# drd-5 – Dietary restriction down regulated in Caenorhabditis elegans

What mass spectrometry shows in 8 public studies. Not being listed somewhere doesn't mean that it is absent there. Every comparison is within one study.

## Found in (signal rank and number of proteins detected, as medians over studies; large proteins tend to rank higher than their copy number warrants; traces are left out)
  intestine [rank 750 of 2100 (1 study)]
  whole body [rank 3100 of 5200 (2 studies, 2900 to 3200)]
  whole organism [rank 3200 of 5100 (2 studies, 3000 to 3400)]
  whole animal [rank 3800 of 5500 (2 studies, 3500 to 4100)]

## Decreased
  whole L1 larvae of Caenorhabditis elegans (wild type N2); UV-B (60 mJ/cm2, 6 h) vs mock treatment: 2.7-fold (n=5)
  whole L1 larvae of Caenorhabditis elegans lin-52(n771) mutants; UV-B (60 mJ/cm2, 6 h) vs mock treatment: 2.4-fold (n=5)
  whole Caenorhabditis elegans worms; ufd-3 mutant vs wild type: 1.6-fold (n=3)

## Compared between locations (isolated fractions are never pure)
  Caenorhabditis elegans; gonad vs intestine, single-worm tissue: quantified only in intestine, 1 worm (n=6)